# N-Methyltyramine sulfate

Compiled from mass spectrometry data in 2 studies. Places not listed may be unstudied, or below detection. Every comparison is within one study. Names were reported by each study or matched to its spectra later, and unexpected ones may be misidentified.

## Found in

- algal tissue (Chondrus crispus): 1 study
- blood plasma (Homo sapiens): 1 study
- urine (Homo sapiens): 1 study